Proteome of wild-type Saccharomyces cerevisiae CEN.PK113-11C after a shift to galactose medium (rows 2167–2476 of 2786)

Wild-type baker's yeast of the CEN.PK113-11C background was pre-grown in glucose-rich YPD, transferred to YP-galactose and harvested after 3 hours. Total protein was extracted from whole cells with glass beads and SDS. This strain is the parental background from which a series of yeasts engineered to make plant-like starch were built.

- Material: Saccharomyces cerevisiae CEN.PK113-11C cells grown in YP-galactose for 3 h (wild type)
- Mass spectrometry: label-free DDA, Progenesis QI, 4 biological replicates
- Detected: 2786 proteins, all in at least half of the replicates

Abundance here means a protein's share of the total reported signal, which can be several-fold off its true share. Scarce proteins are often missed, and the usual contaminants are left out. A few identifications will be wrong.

gene,amount (ppm)
CENPK1137D_5273,15
CENPK1137D_1793,15
CENPK1137D_3387,15
CENPK1137D_2705,15
CENPK1137D_15,14
CENPK1137D_3685,14
CENPK1137D_77,14
CENPK1137D_172,14
CENPK1137D_3425,14
CENPK1137D_3008,14
CENPK1137D_2097,14
CENPK1137D_5258,14
CENPK1137D_2753,14
CENPK1137D_4369,14
CENPK1137D_2976,14
CENPK1137D_86,14
CENPK1137D_3831,14
CENPK1137D_915,14
CENPK1137D_2082,14
CENPK1137D_4225,14
CENPK1137D_1576,14
CENPK1137D_1324,14
CENPK1137D_2868,14
CENPK1137D_4089,14
CENPK1137D_524,14
CENPK1137D_644,14
CENPK1137D_4417,14
CENPK1137D_3488,14
CENPK1137D_2831,14
CENPK1137D_2994,14
CENPK1137D_1332,14
CENPK1137D_2294,14
CENPK1137D_4847,14
CENPK1137D_4203,14
CENPK1137D_1220,14
CENPK1137D_4900,14
CENPK1137D_1214,14
CENPK1137D_1690,14
CENPK1137D_2873,14
CENPK1137D_2102,14
CENPK1137D_2424,14
CENPK1137D_144,14
PAN3,14
CENPK1137D_1064,14
CENPK1137D_980,14
CENPK1137D_3991,14
CENPK1137D_106,14
CENPK1137D_3870,14
CENPK1137D_1232,13
CENPK1137D_1598,13
CENPK1137D_1942,13
CENPK1137D_593,13
CENPK1137D_4935,13
CENPK1137D_4547,13
CENPK1137D_902,13
CENPK1137D_2704,13
CENPK1137D_3678,13
CENPK1137D_2188,13
CENPK1137D_1178,13
CENPK1137D_3346,13
CENPK1137D_482,13
CENPK1137D_355,13
CENPK1137D_4157,13
CENPK1137D_5409,13
CENPK1137D_4894,13
CENPK1137D_1135,13
CENPK1137D_3664,13
CENPK1137D_1164,13
CENPK1137D_4146,13
CENPK1137D_633,13
PET112,13
CENPK1137D_4818,13
CENPK1137D_463,13
CENPK1137D_3053,13
CENPK1137D_2833,13
CENPK1137D_1426,13
CENPK1137D_3591,13
CENPK1137D_207,13
CENPK1137D_2880,13
CENPK1137D_5260,13
CENPK1137D_3768,13
CENPK1137D_3611,13
GUF1,13
CENPK1137D_2473,13
CENPK1137D_3807,13
CENPK1137D_5201,13
CENPK1137D_2229,13
CENPK1137D_1188,13
CENPK1137D_12,13
CENPK1137D_988,13
CENPK1137D_4638,13
CENPK1137D_1720,13
CENPK1137D_699,13
CENPK1137D_2055,13
CENPK1137D_5217,13
CENPK1137D_2946,13
CENPK1137D_1057,13
CENPK1137D_3905,13
CENPK1137D_4998,13
CENPK1137D_4850,13
CENPK1137D_5232,13
CENPK1137D_3334,13
CENPK1137D_2564,12
CENPK1137D_5344,12
CENPK1137D_483,12
CENPK1137D_924,12
CENPK1137D_5442,12
CENPK1137D_1270,12
CENPK1137D_3675,12
CENPK1137D_3930,12
CENPK1137D_3900,12
CENPK1137D_3169,12
CENPK1137D_3563,12
CENPK1137D_4296,12
CENPK1137D_3504,12
CENPK1137D_2499,12
CENPK1137D_3396,12
CENPK1137D_5020,12
CENPK1137D_3784,12
CENPK1137D_43,12
CENPK1137D_4672,12
CENPK1137D_428,12
MED16,12
CENPK1137D_4085,12
NBP35,12
AtISA1,12
CENPK1137D_3429,12
CENPK1137D_443,12
CENPK1137D_4355,12
CENPK1137D_3571,12
CENPK1137D_3148,12
CENPK1137D_2725,12
CENPK1137D_2732,12
CENPK1137D_2998,12
CENPK1137D_3310,12
CENPK1137D_1967,12
CENPK1137D_3709,12
CENPK1137D_3872,12
CENPK1137D_537,12
CENPK1137D_4239,12
CENPK1137D_996,12
CENPK1137D_4283,12
CENPK1137D_2245,12
CENPK1137D_1105,12
CENPK1137D_2318,12
CENPK1137D_2981,11
CENPK1137D_5423,11
CENPK1137D_561,11
CENPK1137D_3509,11
CENPK1137D_228,11
CENPK1137D_991,11
CENPK1137D_1997,11
CENPK1137D_4081,11
CENPK1137D_1425,11
CENPK1137D_3464,11
CENPK1137D_4647,11
CENPK1137D_691,11
CENPK1137D_4299,11
CENPK1137D_4126,11
HER2,11
CENPK1137D_3247,11
CENPK1137D_1137,11
CENPK1137D_578,11
CENPK1137D_4824,11
CENPK1137D_3876,11
CENPK1137D_3355,11
CENPK1137D_1900,11
CENPK1137D_3580,11
CENPK1137D_4508,11
CENPK1137D_250,11
CENPK1137D_1897,11
CENPK1137D_3376,11
CENPK1137D_3561,11
CENPK1137D_2772,11
CENPK1137D_5126,11
CENPK1137D_4501,11
CENPK1137D_3805,11
CENPK1137D_982,11
CENPK1137D_4909,11
CENPK1137D_4729,11
CENPK1137D_4519,11
CENPK1137D_4317,11
CENPK1137D_4282,11
CENPK1137D_5055,11
PAN2,11
CENPK1137D_2117,11
CENPK1137D_4589,11
CENPK1137D_470,11
CENPK1137D_2497,11
CENPK1137D_2540,11
CENPK1137D_166,11
CENPK1137D_1725,10
CENPK1137D_503,10
CENPK1137D_5244,10
CENPK1137D_1061,10
CENPK1137D_5403,10
CENPK1137D_652,10
CENPK1137D_1652,10
CENPK1137D_4173,10
CENPK1137D_3369,10
CENPK1137D_3054,10
CENPK1137D_3012,10
CENPK1137D_1584,10
CENPK1137D_2002,10
CENPK1137D_707,10
CENPK1137D_4767,10
CENPK1137D_1995,10
CENPK1137D_4869,10
CENPK1137D_3548,10
CENPK1137D_1285,10
CENPK1137D_3965,10
CENPK1137D_2260,10
CENPK1137D_1714,10
CENPK1137D_4751,10
CENPK1137D_4161,10
CENPK1137D_3079,9.9
CENPK1137D_3296,9.9
COQ7,9.9
CENPK1137D_2144,9.9
CENPK1137D_2218,9.8
CENPK1137D_475,9.8
CENPK1137D_1528,9.8
CENPK1137D_1847,9.8
CENPK1137D_3237,9.7
CENPK1137D_5200,9.7
CENPK1137D_3380,9.7
CENPK1137D_1299,9.7
MED8,9.6
CENPK1137D_743,9.5
CENPK1137D_1874,9.5
CENPK1137D_1367,9.5
CENPK1137D_3945,9.4
CENPK1137D_1479,9.4
CENPK1137D_764,9.4
CENPK1137D_173,9.4
CENPK1137D_1797,9.4
CENPK1137D_5437,9.3
CENPK1137D_1517,9.3
CENPK1137D_4641,9.3
CENPK1137D_926,9.3
CENPK1137D_3188,9.3
CENPK1137D_203,9.3
CENPK1137D_4124,9.2
CENPK1137D_3375,9.2
CENPK1137D_3656,9.2
CENPK1137D_116,9.2
CENPK1137D_371,9.2
CENPK1137D_301,9.1
CENPK1137D_2454,9.1
CENPK1137D_1910,9.1
CENPK1137D_1366,9.1
CENPK1137D_2199,9
CENPK1137D_3940,9
CENPK1137D_2505,9
CENPK1137D_3242,8.9
CENPK1137D_2213,8.9
COQ6,8.9
CENPK1137D_4955,8.9
CENPK1137D_1671,8.9
CENPK1137D_2490,8.9
CENPK1137D_2192,8.8
CENPK1137D_4261,8.8
CENPK1137D_3414,8.8
CENPK1137D_4648,8.7
CENPK1137D_2440,8.7
CENPK1137D_5025,8.7
CENPK1137D_2655,8.7
CENPK1137D_2731,8.7
CENPK1137D_5443,8.7
CENPK1137D_1337,8.7
CENPK1137D_46,8.7
CENPK1137D_850,8.7
CENPK1137D_212,8.6
CENPK1137D_457,8.6
CENPK1137D_2693,8.6
CENPK1137D_5034,8.6
CENPK1137D_103,8.5
CENPK1137D_811,8.5
CENPK1137D_921,8.5
CENPK1137D_3160,8.5
CENPK1137D_4051,8.5
CENPK1137D_3468,8.5
CENPK1137D_3753,8.4
CENPK1137D_405,8.4
CENPK1137D_420,8.4
CENPK1137D_2856,8.4
CENPK1137D_4732,8.3
CENPK1137D_734,8.3
CENPK1137D_4915,8.3
CENPK1137D_304,8.3
CENPK1137D_2138,8.3
CENPK1137D_3903,8.2
CENPK1137D_332,8.2
CENPK1137D_1546,8.2
CENPK1137D_2745,8.1
CENPK1137D_1786,8.1
CENPK1137D_4649,8.1
CENPK1137D_1709,8.1
CENPK1137D_3208,8
CENPK1137D_1966,8
CENPK1137D_2093,8
CENPK1137D_2888,8
CENPK1137D_1445,8
CENPK1137D_2937,8
CENPK1137D_2966,7.9
CENPK1137D_3590,7.9
CENPK1137D_3843,7.9
CENPK1137D_1970,7.9
CENPK1137D_5061,7.9
CENPK1137D_5430,7.8